**Protein content of cerebrospinal fluid from children without spinal muscular atrophy (human) (1 to 276 of 553)**

Cerebrospinal fluid was collected from children and adolescents who had a lumbar puncture to rule out inflammatory disease of the central nervous system. They served as age- and sex-matched controls in a study of spinal muscular atrophy. Proteins were digested and quantified by label-free mass spectrometry.

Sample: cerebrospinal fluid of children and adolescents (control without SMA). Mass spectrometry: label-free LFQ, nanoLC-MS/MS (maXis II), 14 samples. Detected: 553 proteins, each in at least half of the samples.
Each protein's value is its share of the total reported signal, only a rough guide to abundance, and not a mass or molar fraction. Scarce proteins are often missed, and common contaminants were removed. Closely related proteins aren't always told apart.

gene	abundance (ppm)	seen_in
ALB	160000	14/14
PTGDS	92000	14/14
TF	55000	14/14
TTR	44000	14/14
IGHG1	39000	14/14
CST3	36000	14/14
SERPINA1	33000	14/14
CLU	33000	14/14
APOE	27000	14/14
APOA1	25000	14/14
ORM1	19000	14/14
P0DOX7	16000	14/14
B2M	15000	14/14
APOA2	13000	14/14
HPX	12000	14/14
IGLL5/IGLC1	10000	14/14
AGT	7900	14/14
AHSG	7600	14/14
SERPINC1	7100	14/14
C3	6900	14/14
CHGB	6900	14/14
SERPINF1	6200	14/14
ORM2	5700	14/14
HP	5600	14/14
SPP1	5600	14/14
CHGA	5500	14/14
DKK3	5400	14/14
IGHG2	5300	14/14
IGKC	5200	14/14
GC	5000	14/14
A2M	4700	14/14
SPARCL1	4600	14/14
FBLN1	4300	14/14
IGHG3	4300	14/14
RNASE1	4200	14/14
VGF	4100	14/14
SERPINA3	4100	14/14
IGHA1	3700	14/14
APOD	3600	14/14
C4B	3600	14/14
SERPING1	3500	14/14
KNG1	3500	14/14
GSN	3400	14/14
B4GAT1	3300	14/14
APOH	3300	14/14
CP	3200	14/14
LYZ	3100	13/14
FGA	3000	14/14
HBB	2800	14/14
IGHG4	2700	13/14
EFEMP1	2600	14/14
KLK6	2600	14/14
CFB	2500	14/14
A1BG	2500	14/14
ENPP2	2400	14/14
VTN	2400	14/14
APLP1	2400	14/14
CLEC3B	2400	14/14
PENK	2200	14/14
NRCAM	2100	14/14
PSAP	2100	14/14
FN1	2100	14/14
C1QC	2100	14/14
NPC2	2000	14/14
CLSTN1	2000	14/14
HBA1	2000	14/14
CFH	2000	14/14
PRNP	2000	14/14
IGKV3-20	2000	13/14
IGFBP7	2000	14/14
SCG3	1900	14/14
LGALS3BP	1900	14/14
CHL1	1800	14/14
TTN	1700	7/14
OGN	1700	14/14
FGB	1700	14/14
APOA4	1700	14/14
CD59	1600	14/14
PCSK1N	1600	14/14
CNDP1	1600	14/14
ENO2	1600	14/14
SCG2	1600	14/14
HRG	1500	14/14
CD14	1500	14/14
FAM3C	1500	14/14
IGHA2	1500	14/14
GPX3	1500	14/14
PLTP	1500	14/14
NCAM1	1400	14/14
F2	1400	14/14
COL1A1	1400	14/14
NPTXR	1400	14/14
IGHM	1400	14/14
FGG	1300	14/14
C1QB	1300	14/14
THY1	1300	13/14
APOC3	1300	14/14
APP	1300	14/14
C1S	1200	14/14
CDH2	1200	14/14
LSAMP	1200	14/14
AMBP	1200	14/14
GM2A	1200	14/14
NELL2	1200	14/14
PLG	1100	14/14
C4A	1100	14/14
DCC	1100	14/14
CDH13	1100	14/14
CNTN1	1100	14/14
SCRG1	1100	14/14
SCG5	1100	14/14
SERPINA4	1000	14/14
C7	1000	14/14
IGFBP2	1000	14/14
NTM	1000	14/14
CADM3	1000	14/14
CD99L2	990	12/14
RBP4	990	14/14
SERPIND1	960	14/14
SOD3	960	14/14
PIK3IP1	950	14/14
IGF2	950	14/14
CPE	910	14/14
SERPINA6	910	14/14
PCOLCE	900	14/14
C1R	900	14/14
CTSD	880	14/14
ITIH4	860	14/14
FCGBP	860	14/14
ACTB	820	14/14
LUM	800	14/14
SOD1	800	14/14
NRXN1	790	14/14
AFM	790	14/14
PGAM1	770	14/14
IGFBP6	760	14/14
CRTAC1	750	14/14
C9	740	14/14
PTPRZ1	730	14/14
EPHA4	720	14/14
SERPINF2	710	14/14
PROS1	710	14/14
TIMP2	680	14/14
TIMP1	670	14/14
CADM1	670	14/14
LRG1	670	14/14
VSTM2A	660	14/14
CTSB	660	14/14
BCAN	650	14/14
SPOCK2	650	14/14
SIRPA/SIRPB1	650	14/14
NEGR1	640	14/14
C1QA	630	13/14
CFI	620	14/14
ITIH2	620	14/14
PKM	610	14/14
CBLN3	600	14/14
RELN	590	14/14
CNTNAP4	580	14/14
PEBP1	570	14/14
ITIH1	570	14/14
SPOCK1	540	14/14
DAG1	540	14/14
CD44	540	11/14
C2	540	14/14
LY6H	530	13/14
NPTX1	500	14/14
SPARC	490	14/14
IGHV3-74/IGHV3-66/IGHV3-33	490	14/14
IGHV5-51	480	14/14
OPCML	480	14/14
PGLYRP2	480	14/14
ITM2B	470	12/14
ATP6AP1	460	14/14
COL1A2	450	14/14
APOC1	450	9/14
F5	450	14/14
NRXN3	440	14/14
BTD	440	14/14
COL6A1	420	14/14
SEZ6	420	14/14
LCAT	410	14/14
PTPRN2	410	14/14
SDF4	410	12/14
IGFBP4	390	14/14
WFDC2	380	14/14
CALR	380	14/14
COL18A1	380	14/14
AZGP1	380	14/14
F12	370	14/14
LMAN2	370	14/14
NCAN	370	14/14
CADM4	370	14/14
MMP2	360	14/14
TGFBI	360	14/14
HSPG2	360	14/14
SERPINA7	360	14/14
ALDOA	360	14/14
AGRN	360	14/14
NRXN2	360	14/14
PAM	360	14/14
FBLN5	360	14/14
SELENOP	350	14/14
MCAM	350	14/14
LDHB	350	14/14
SEZ6L	350	14/14
SLITRK1	340	13/14
PTN	340	14/14
PON1	340	14/14
TXN	340	14/14
COL3A1	330	14/14
ENO1	330	14/14
GAPDH	330	14/14
ALCAM	320	14/14
CCN3	320	14/14
CSF1R	310	14/14
CSF1	310	14/14
BASP1	310	14/14
APLP2	310	14/14
CACNA2D1	300	14/14
ADAM22	300	14/14
PRRT3	300	14/14
JCHAIN	300	11/14
SERPINI1	300	14/14
PI16	290	14/14
CADM2	290	14/14
NPDC1	290	10/14
CUTA	290	14/14
ECM1	290	14/14
C16orf89	290	14/14
TPI1	290	14/14
VSTM2B	290	14/14
GOLM1	280	14/14
NCAM2	280	14/14
CGREF1	280	14/14
OLFML3	280	14/14
C6	280	14/14
RNASET2	280	14/14
NUCB1	270	14/14
CHI3L1	270	14/14
PLXDC2	270	14/14
C8A	270	14/14
FUCA2	270	10/14
ALDOC	270	14/14
H4C1	260	14/14
IGHV3-15	260	8/14
CFHR1	260	14/14
WFIKKN2	260	14/14
PPIA	260	14/14
SORCS3	260	14/14
DCN	250	14/14
QSOX1	250	14/14
CNTN2	250	14/14
IGSF8	240	14/14
C8B	240	14/14
CFL1	240	13/14
CPB2	240	14/14
PARK7	240	14/14
IGHV1-69	230	11/14
CD55	230	14/14
PFN1	230	14/14
UBA52/RPS27A/UBB/…	230	10/14
SAA4	230	13/14
PTPRN	230	14/14
NFASC	230	14/14
C8G	230	14/14
SEZ6L2	230	14/14
CTSZ	220	14/14
NEO1	220	14/14
IGHV4-34/IGHV4-61/IGHV4-59/…	220	11/14
CTSL	220	14/14
MEGF8	210	14/14
MDH1	210	13/14
C5	210	14/14
OMG	210	13/14
APOB	210	14/14

Albumin leads the list, followed by prostaglandin-H2 D-isomerase, transferrin and transthyretin; with cystatin C these are the classic major proteins of cerebrospinal fluid. Many plasma-derived proteins such as immunoglobulins, apolipoproteins and protease inhibitors sit beside brain-derived secretory proteins such as chromogranin A, secretogranin-1 (chromogranin B) and VGF. Haemoglobin beta is present at a low level, which may reflect traces of blood from the puncture.